Protein SBE2 (SBE2) in Saccharomyces cerevisiae

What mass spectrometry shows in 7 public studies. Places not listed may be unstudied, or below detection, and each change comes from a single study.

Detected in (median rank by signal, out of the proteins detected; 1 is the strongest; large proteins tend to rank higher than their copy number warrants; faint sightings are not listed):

- cultured cells; #2400 of 3400 (1 study)

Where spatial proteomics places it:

- golgi apparatus; yeast cells

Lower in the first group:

- whole-cell extract of alpha-factor G1-arrested Saccharomyces cerevisiae cells | Zeocin vs untreated, in arp8 deletion cells | 1.4-fold (n=3)
- clarified lysate of Saccharomyces cerevisiae BY4742 cells from log-phase culture | desiccated and rehydrated soluble fraction vs total lysate | 1.5-fold (n=3)

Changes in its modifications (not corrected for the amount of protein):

- S181 phosphorylation (P42223): Saccharomyces cerevisiae wild-type cells grown in synthetic dextrose complete medium | nitrogen starvation vs exponential growth, wild type | 1.6-fold lower (n=6)
- S181 phosphorylation (P42223): Saccharomyces cerevisiae BY4741 cells | starvation vs exponential growth | 6.7-fold lower (n=2)
- S185 phosphorylation (P42223): Saccharomyces cerevisiae wild-type cells grown in synthetic dextrose complete medium | nitrogen starvation vs exponential growth, wild type | 1.7-fold lower (n=6)
- S185 phosphorylation (P42223): Saccharomyces cerevisiae BY4741 cells | starvation vs exponential growth | quantified only in Exponential (n=2)
- S281 phosphorylation (P42223): Saccharomyces cerevisiae wild-type cells grown in synthetic dextrose complete medium | nitrogen starvation vs exponential growth, wild type | 1.5-fold lower (n=6)
- S283 phosphorylation (P42223): Saccharomyces cerevisiae wild-type cells grown in synthetic dextrose complete medium | nitrogen starvation vs exponential growth, wild type | 2-fold lower (n=6)
- S450 phosphorylation (P42223): Saccharomyces cerevisiae BY4741 cells | starvation vs exponential growth | 2.2-fold lower (n=2)
- S456 phosphorylation (P42223): Saccharomyces cerevisiae wild-type cells grown in synthetic dextrose complete medium | nitrogen starvation vs exponential growth, wild type | 1.6-fold higher (n=6)
- S471 phosphorylation (P42223): Saccharomyces cerevisiae cells grown in SD medium | PKA inhibitor vs untreated, in exponential growth | 2.5-fold lower (n=3)
- S474 phosphorylation (P42223): Saccharomyces cerevisiae wild-type cells grown in synthetic dextrose complete medium | nitrogen starvation vs exponential growth, wild type | 1.5-fold higher (n=6)
- S474 phosphorylation (P42223): Saccharomyces cerevisiae BY4741 cells | starvation vs exponential growth | 2-fold lower (n=2)
- S532 phosphorylation (P42223): Saccharomyces cerevisiae wild-type cells grown in synthetic dextrose complete medium | nitrogen starvation vs exponential growth, wild type | 1.6-fold higher (n=6)
- S532 phosphorylation (P42223): Saccharomyces cerevisiae BY4741 cells | starvation vs exponential growth | 1.6-fold higher (n=2)
- S56 phosphorylation (P42223): Saccharomyces cerevisiae wild-type cells grown in synthetic dextrose complete medium | nitrogen starvation vs exponential growth, wild type | 1.7-fold higher (n=6)
- S569 phosphorylation (P42223): Saccharomyces cerevisiae wild-type cells grown in synthetic dextrose complete medium | nitrogen starvation vs exponential growth, wild type | 2.1-fold lower (n=6)
- S58 phosphorylation (P42223): Saccharomyces cerevisiae wild-type cells grown in synthetic dextrose complete medium | nitrogen starvation vs exponential growth, wild type | 2-fold lower (n=6)
- S60 phosphorylation (P42223): Saccharomyces cerevisiae wild-type cells grown in synthetic dextrose complete medium | nitrogen starvation vs exponential growth, wild type | 1.6-fold higher (n=6)
- S83 phosphorylation (P42223): Saccharomyces cerevisiae cells grown in synthetic dextrose complete medium | rapamycin for 1 h vs untreated, in npr1 deletion cells | 1.9-fold lower (n=3)
- T176 phosphorylation (P42223): Saccharomyces cerevisiae wild-type cells grown in synthetic dextrose complete medium | nitrogen starvation vs exponential growth, wild type | 2.5-fold lower (n=6)
- T294 phosphorylation (P42223): Saccharomyces cerevisiae wild-type cells grown in synthetic dextrose complete medium | nitrogen starvation vs exponential growth, wild type | 7.3-fold lower (n=6)